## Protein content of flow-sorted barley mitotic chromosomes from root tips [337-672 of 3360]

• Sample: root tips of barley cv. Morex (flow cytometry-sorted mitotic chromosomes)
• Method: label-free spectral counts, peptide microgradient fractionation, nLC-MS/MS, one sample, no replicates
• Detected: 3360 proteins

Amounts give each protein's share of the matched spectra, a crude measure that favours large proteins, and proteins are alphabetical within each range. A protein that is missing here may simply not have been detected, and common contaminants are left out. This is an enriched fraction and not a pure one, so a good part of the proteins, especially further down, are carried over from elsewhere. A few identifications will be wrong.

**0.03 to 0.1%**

| id | protein name |
| --- | --- |
| A0A287DVK2 | Uncharacterized protein |
| A0A287DZM8 | tRNA-binding domain-containing protein |
| A0A287DZQ0 | tRNA-binding domain-containing protein |
| A0A287DZQ7 | tRNA-binding domain-containing protein |
| A0A287E1B2 | Leuk-A4-hydro_C domain-containing protein |
| A0A287E9F5 | Uncharacterized protein |
| A0A287E9F9 | Uncharacterized protein |
| A0A287E9H5 | Uncharacterized protein |
| A0A287E9H6 | Uncharacterized protein |
| A0A287E9I6 | Uncharacterized protein |
| A0A287EG58 | Methionine S-methyltransferase |
| A0A287EG64 | Methionine S-methyltransferase |
| A0A287EG90 | Methionine S-methyltransferase |
| A0A287EHL3 | Uncharacterized protein |
| A0A287EU86 | CULLIN_2 domain-containing protein |
| A0A287EWP5 | Importin subunit alpha |
| A0A287EWQ0 | Importin subunit alpha |
| A0A287EWQ7 | Importin subunit alpha |
| A0A287EWQ9 | Importin subunit alpha |
| A0A287EWR2 | Importin subunit alpha |
| A0A287EWR3 | Importin subunit alpha |
| A0A287EWS1 | Importin subunit alpha |
| A0A287EXJ4 | Dihydrolipoyl dehydrogenase |
| A0A287EXK4 | Ubiquitin-like domain-containing protein |
| A0A287EXR2 | Uncharacterized protein |
| A0A287EXS1 | Uncharacterized protein |
| A0A287EXS8 | Uncharacterized protein |
| A0A287EZH9 | Uncharacterized protein |
| A0A287F174 | DNA helicase |
| A0A287F1V1 | Uncharacterized protein |
| A0A287F1X0 | Uncharacterized protein |
| A0A287F2M6 | ATP synthase subunit gamma |
| A0A287F2N0 | Uncharacterized protein |
| A0A287F2N1 | Uncharacterized protein |
| A0A287F2N5 | ATP synthase subunit gamma |
| A0A287F2Q7 | ATP synthase subunit gamma |
| A0A287F2X4 | 40S ribosomal protein S3a |
| A0A287F6R3 | Uncharacterized protein |
| A0A287F6S1 | Uncharacterized protein |
| A0A287F6T0 | Uncharacterized protein |
| A0A287F6T5 | Uncharacterized protein |
| A0A287F6U7 | Uncharacterized protein |
| A0A287FAD4 | Uncharacterized protein |
| A0A287FYF3 | DNA helicase |
| A0A287FYG9 | DNA helicase |
| A0A287FYH8 | DNA helicase |
| A0A287FYI0 | DNA helicase |
| A0A287FYI2 | DNA helicase |
| A0A287FYI6 | DNA helicase |
| A0A287FYI9 | DNA helicase |
| A0A287FZ47 | Guanosine nucleotide diphosphate dissociation inhibitor |
| A0A287FZ57 | Guanosine nucleotide diphosphate dissociation inhibitor |
| A0A287G2Q0 | Uncharacterized protein |
| A0A287G756 | Delta-1-pyrroline-5-carboxylate synthase |
| A0A287GA50 | Phosphotransferase |
| A0A287GFW2 | 6-phosphogluconate dehydrogenase decarboxylating |
| A0A287GFW4 | 6-phosphogluconate dehydrogenase decarboxylating |
| A0A287GFX8 | 6-phosphogluconate dehydrogenase decarboxylating |
| A0A287GFY6 | 6-phosphogluconate dehydrogenase decarboxylating |
| A0A287GHA7 | 26S proteasome non-ATPase regulatory subunit 1 homolog |
| A0A287GK38 | Uncharacterized protein |
| A0A287GK50 | Uncharacterized protein |
| A0A287GK67 | Uncharacterized protein |
| A0A287GM33 | Ubiquitin-like domain-containing protein |
| A0A287GTM5 | V-type proton ATPase subunit C |
| A0A287GTZ8 | Uncharacterized protein |
| A0A287HAI4 | Nop domain-containing protein |
| A0A287HAJ5 | Nop domain-containing protein |
| A0A287HAK5 | Nop domain-containing protein |
| A0A287HAQ0 | Nop domain-containing protein |
| A0A287HAR0 | Nop domain-containing protein |
| A0A287HAS5 | Nop domain-containing protein |
| A0A287HAT0 | Nop domain-containing protein |
| A0A287HAT5 | Nop domain-containing protein |
| A0A287HD37 | WD_REPEATS_REGION domain-containing protein |
| A0A287HD61 | WD_REPEATS_REGION domain-containing protein |
| A0A287HDC7 | WD_REPEATS_REGION domain-containing protein |
| A0A287HID1 | S4 RNA-binding domain-containing protein |
| A0A287HJI7 | Phospho-2-dehydro-3-deoxyheptonate aldolase |
| A0A287HL17 | KH type-2 domain-containing protein |
| A0A287HLD8 | KH type-2 domain-containing protein |
| A0A287HT04 | Pyruvate kinase |
| A0A287IFH6 | Uncharacterized protein |
| A0A287ILT2 | 14_3_3 domain-containing protein |
| A0A287ILT4 | 14_3_3 domain-containing protein |
| A0A287ILX3 | 14_3_3 domain-containing protein |
| A0A287ILX8 | 14_3_3 domain-containing protein |
| A0A287IS78 | MI domain-containing protein |
| A0A287ISC6 | MI domain-containing protein |
| A0A287ISD1 | MI domain-containing protein |
| A0A287ISE0 | Uncharacterized protein |
| A0A287ISE4 | Uncharacterized protein |
| A0A287ISE7 | MI domain-containing protein |
| A0A287ISF7 | Uncharacterized protein |
| A0A287ISH2 | Ribosomal_L23eN domain-containing protein |
| A0A287J6L1 | Uncharacterized protein |
| A0A287J6P3 | Uncharacterized protein |
| A0A287J8A4 | Uncharacterized protein |
| A0A287JG03 | Plasma membrane ATPase |
| A0A287JG07 | Plasma membrane ATPase |
| A0A287JG58 | Plasma membrane ATPase |
| A0A287JT14 | Peroxidase |
| A0A287K0F1 | Eukaryotic translation initiation factor 3 subunit A |
| A0A287K4G5 | AA_TRNA_LIGASE_II domain-containing protein |
| A0A287K550 | Uncharacterized protein |
| A0A287KC03 | Uncharacterized protein |
| A0A287KC55 | Uncharacterized protein |
| A0A287KQS6 | Importin subunit alpha |
| A0A287KQT0 | Importin subunit alpha |
| A0A287KUM4 | Coatomer subunit beta |
| A0A287KUN1 | Coatomer subunit beta |
| A0A287L3K7 | Uncharacterized protein |
| A0A287LG21 | Vacuolar proton pump subunit B |
| A0A287LMK4 | Aspartate aminotransferase |
| A0A287LML2 | Aspartate aminotransferase |
| A0A287LML9 | Aspartate aminotransferase |
| A0A287LMN1 | Uncharacterized protein |
| A0A287LMP0 | Aspartate aminotransferase |
| A0A287LMP9 | Uncharacterized protein |
| A0A287LMQ0 | Uncharacterized protein |
| A0A287LUQ6 | Uncharacterized protein |
| A0A287LUR3 | Uncharacterized protein |
| A0A287LUR5 | Uncharacterized protein |
| A0A287LUS2 | Uncharacterized protein |
| A0A287LUS7 | Uncharacterized protein |
| A0A287LUT5 | Uncharacterized protein |
| A0A287M0I4 | Ribosomal protein |
| A0A287M0I8 | Ribosomal protein |
| A0A287M3I7 | Uncharacterized protein |
| A0A287M3J9 | Uncharacterized protein |
| A0A287MAM1 | Dolichyl-diphosphooligosaccharide--protein glycosyltransferase subunit 2 |
| A0A287MPZ0 | S10_plectin domain-containing protein |
| A0A287MPZ2 | S10_plectin domain-containing protein |
| A0A287MPZ4 | S10_plectin domain-containing protein |
| A0A287MPZ6 | S10_plectin domain-containing protein |
| A0A287MQ02 | S10_plectin domain-containing protein |
| A0A287MWL4 | Ubiquitin-like domain-containing protein |
| A0A287MWL5 | Ubiquitin-like domain-containing protein |
| A0A287MWL6 | Ubiquitin-like domain-containing protein |
| A0A287MWL7 | Ubiquitin-like domain-containing protein |
| A0A287MWL8 | Ubiquitin-like domain-containing protein |
| A0A287MWN1 | Ribosomal protein |
| A0A287MWN5 | Ribosomal protein |
| A0A287MWN8 | Ribosomal protein |
| A0A287MWP5 | Ribosomal protein |
| A0A287MWP9 | Ribosomal protein |
| A0A287MWQ3 | Ribosomal protein |
| A0A287MYC1 | Aminopeptidase |
| A0A287MYC6 | Aminopeptidase |
| A0A287N1N9 | Lipoxygenase |
| A0A287N1S9 | Lipoxygenase |
| A0A287N3F9 | Coatomer subunit alpha |
| A0A287N3K3 | Uncharacterized protein |
| A0A287N4N2 | Uncharacterized protein |
| A0A287N7K1 | Serine hydroxymethyltransferase |
| A0A287N7L4 | Serine hydroxymethyltransferase |
| A0A287N7P9 | Serine hydroxymethyltransferase |
| A0A287N7V8 | Serine hydroxymethyltransferase |
| A0A287NN26 | Alanine--tRNA ligase |
| A0A287NV45 | Nop domain-containing protein |
| A0A287NVC7 | Nop domain-containing protein |
| A0A287NVD2 | Nop domain-containing protein |
| A0A287NVH6 | Nop domain-containing protein |
| A0A287NVX2 | Nop domain-containing protein |
| A0A287NWS6 | ATP synthase subunit alpha |
| A0A287P4C4 | 40S ribosomal protein S7 |
| A0A287P5J6 | 40S ribosomal protein S7 |
| A0A287P5K1 | 40S ribosomal protein S7 |
| A0A287P6G9 | PEROXIDASE_4 domain-containing protein |
| A0A287P6W2 | PEROXIDASE_4 domain-containing protein |
| A0A287P7Q0 | PEROXIDASE_4 domain-containing protein |
| A0A287PDT2 | Ubiquitin-like domain-containing protein |
| A0A287PHL1 | Uncharacterized protein |
| A0A287PHV8 | Uncharacterized protein |
| A0A287PI60 | Uncharacterized protein |
| A0A287PI65 | Uncharacterized protein |
| A0A287PIX1 | Uncharacterized protein |
| A0A287PM62 | Phosphoserine aminotransferase |
| A0A287PRH9 | Histone domain-containing protein |
| A0A287PRP0 | Histone domain-containing protein |
| A0A287PSE3 | Uncharacterized protein |
| A0A287PSF7 | Uncharacterized protein |
| A0A287PSG4 | Histone domain-containing protein |
| A0A287PU20 | Aconitate hydratase |
| A0A287QII5 | tRNA-binding domain-containing protein |
| A0A287QXY8 | Pyruvate kinase |
| A0A287QYS2 | Uncharacterized protein |
| A0A287R0T2 | Uncharacterized protein |
| A0A287R0T3 | Uncharacterized protein |
| A0A287R153 | Uncharacterized protein |
| A0A287R182 | Uncharacterized protein |
| A0A287R331 | UBA_e1_C domain-containing protein |
| A0A287R7K7 | Uncharacterized protein |
| A0A287R7R3 | Uncharacterized protein |
| A0A287R7Y9 | Uncharacterized protein |
| A0A287RRS8 | Eukaryotic translation initiation factor 3 subunit E |
| A0A287S2H0 | PCI domain-containing protein |
| A0A287S2L1 | PCI domain-containing protein |
| A0A287S2T5 | PCI domain-containing protein |
| A0A287S3C7 | Uncharacterized protein |
| A0A287S3D2 | Uncharacterized protein |
| A0A287S3D6 | Uncharacterized protein |
| A0A287S3D7 | Uncharacterized protein |
| A0A287S3E1 | Uncharacterized protein |
| A0A287S3G3 | Uncharacterized protein |
| A0A287S3H8 | Uncharacterized protein |
| A0A287S3N6 | Uncharacterized protein |
| A0A287S913 | Ribosomal_L18_c domain-containing protein |
| A0A287S943 | Ribosomal_L18_c domain-containing protein |
| A0A287S948 | Ribosomal_L18_c domain-containing protein |
| A0A287SMA1 | H15 domain-containing protein |
| A0A287SMG9 | H15 domain-containing protein |
| A0A287SML4 | H15 domain-containing protein |
| A0A287SNS5 | Uncharacterized protein |
| A0A287SR19 | 40S ribosomal protein S26 |
| A0A287T025 | Tr-type G domain-containing protein |
| A0A287TCE0 | Peptidyl-prolyl cis-trans isomerase |
| A0A287TCL5 | Peptidyl-prolyl cis-trans isomerase |
| A0A287TZV3 | Vacuolar proton pump subunit B |
| A0A287U044 | Vacuolar proton pump subunit B |
| A0A287U4Q4 | ATP synthase subunit alpha |
| A0A287U642 | Uncharacterized protein |
| A0A287U6A1 | Uncharacterized protein |
| A0A287U6D9 | Uncharacterized protein |
| A0A287U966 | Ribosomal_S17_N domain-containing protein |
| A0A287U971 | Ribosomal_S17_N domain-containing protein |
| A0A287U996 | Ribosomal_S17_N domain-containing protein |
| A0A287U9A1 | Ribosomal_S17_N domain-containing protein |
| A0A287U9E4 | Ribosomal_S17_N domain-containing protein |
| A0A287UIJ6 | Uncharacterized protein |
| A0A287UKT1 | Pyrophosphate--fructose 6-phosphate 1-phosphotransferase subunit alpha |
| A0A287V720 | Aconitate hydratase |
| A0A287V735 | Uncharacterized protein |
| A0A287V7D1 | Aconitate hydratase |
| A0A287VK33 | TRANSKETOLASE_1 domain-containing protein |
| A0A287VLQ2 | Coatomer subunit beta' |
| A0A287VLQ6 | Coatomer subunit beta' |
| A0A287VLQ8 | Coatomer subunit beta' |
| A0A287VLS6 | Coatomer subunit beta' |
| A0A287VLT7 | Coatomer subunit beta' |
| A0A287VU10 | 40S ribosomal protein S30 |
| A0A287VUP7 | 40S ribosomal protein S30 |
| A0A287W070 | T-complex protein 1 subunit delta |
| A0A287W7I7 | Uncharacterized protein |
| A0A287W884 | Uncharacterized protein |
| A0A287W9F9 | Aldedh domain-containing protein |
| A0A287WPQ1 | 60S ribosomal protein L27 |
| A0A287WXE1 | Ribosomal_S13_N domain-containing protein |
| A0A287WXF2 | Ribosomal_S13_N domain-containing protein |
| A0A287WXI0 | Ribosomal_S13_N domain-containing protein |
| A0A287WXJ0 | Ribosomal_S13_N domain-containing protein |
| A0A287WXM5 | Ribosomal_S13_N domain-containing protein |
| A0A287WXR0 | Ribosomal_S13_N domain-containing protein |
| A0A287X7A0 | Vacuolar proton pump subunit B |
| A0A287XW61 | Uncharacterized protein |
| A0A287XWD3 | Uncharacterized protein |
| A0A2R9J7P9 | Uncharacterized protein |
| A0A2R9J7Q3 | Uncharacterized protein |
| atpA | ATP synthase subunit alpha chloroplastic |
| F2CTL9 | Peroxidase |
| F2CV88 | 40S ribosomal protein S26 |
| F2D3N1 | Predicted protein |
| F2D6E9 | Predicted protein |
| F2DAF1 | Predicted protein |
| F2DBD4 | 60S acidic ribosomal protein P0 |
| F2DFQ8 | 40S ribosomal protein S3a |
| F2EAU8 | Predicted protein |
| F2EFR1 | 40S ribosomal protein S6 |
| LOC123395014 | Prohibitin |
| LOC123395716 | ADP-ribosylation factor |
| LOC123399664 | Pyruvate kinase |
| LOC123400202 | Predicted protein |
| LOC123403853 | ADP/ATP translocase |
| LOC123406953 | Vacuolar proton pump subunit B |
| LOC123407557 | isoleucine--tRNA ligase |
| LOC123408573 | Glyceraldehyde-3-phosphate dehydrogenase |
| LOC123410971 | T-complex protein 1 subunit delta |
| LOC123413388 | Predicted protein |
| LOC123424419 | Aminotran_1_2 domain-containing protein |
| LOC123426924 | 14_3_3 domain-containing protein |
| LOC123427729 | DNA helicase |
| LOC123428245 | ATP synthase subunit gamma, mitochondrial |
| LOC123439206 | Nucleoside diphosphate kinase |
| LOC123442870 | Guanosine nucleotide diphosphate dissociation inhibitor |
| LOC123443379 | Importin subunit alpha |
| LOC123443551 | Ligase_CoA domain-containing protein |
| LOC123443885 | Uncharacterized protein |
| LOC123444140 | Predicted protein |
| LOC123444460 | Heat shock 70 kDa protein, mitochondrial |
| LOC123445351 | glutathione transferase |
| LOC123448035 | UDP-glucose 6-dehydrogenase |
| LOC123448138 | UBA_e1_C domain-containing protein |
| LOC123448571 | Nop domain-containing protein |
| LOC123448832 | Argininosuccinate lyase |
| LOC123449257 | hydroperoxide dehydratase |
| LOC123449378 | Predicted protein |
| LOC123449400 | Predicted protein |
| LOC123449476 | Predicted protein |
| LOC123451782 | T-complex protein 1 subunit beta |
| LOC123452183 | Predicted protein |
| LOC123452734 | Eukaryotic translation initiation factor 3 subunit B |
| LOC123452849 | RNA helicase |
| M0UFE4 | WD_REPEATS_REGION domain-containing protein |
| M0UG58 | KH type-2 domain-containing protein |
| M0UGZ2 | Dihydrolipoyl dehydrogenase |
| M0USC9 | Aspartate aminotransferase |
| M0UXA5 | Glyceraldehyde-3-phosphate dehydrogenase |
| M0VF49 | 6-phosphogluconate dehydrogenase decarboxylating |
| M0VF50 | 6-phosphogluconate dehydrogenase decarboxylating |
| M0VIF1 | Uncharacterized protein |
| M0VS36 | Eukaryotic translation initiation factor 3 subunit L |
| M0VYX8 | Uncharacterized protein |
| M0W2C4 | Uncharacterized protein |
| M0W5Z0 | Uncharacterized protein |
| M0WDK1 | Uncharacterized protein |
| M0WRG0 | Lipoxygenase |
| M0WZ25 | Uncharacterized protein |
| M0WZU2 | Uncharacterized protein |
| M0X0Z2 | T-complex protein 1 subunit eta |
| M0X5Q3 | Uncharacterized protein |
| M0X690 | T-complex protein 1 subunit gamma |
| M0XH80 | 26S proteasome non-ATPase regulatory subunit 1 homolog |
| M0XLC4 | PfkB domain-containing protein |
| M0XTF9 | Uncharacterized protein |
| M0XWV3 | Uncharacterized protein |
| M0XXL9 | Pyruvate kinase |
| M0Y3W8 | Peroxidase |
| M0Y8I0 | Uncharacterized protein |
| M0YAZ9 | Vacuolar proton pump subunit B |
| M0YIK4 | Eukaryotic translation initiation factor 3 subunit C |
| M0YRL2 | Peroxidase |
| M0YTA8 | Tr-type G domain-containing protein |
| M0Z1R8 | Uncharacterized protein |
| MCM7 | DNA replication licensing factor MCM7 |
| PFP-ALPHA | Pyrophosphate--fructose 6-phosphate 1-phosphotransferase subunit alpha |
| PFP-BETA | Pyrophosphate--fructose 6-phosphate 1-phosphotransferase subunit beta |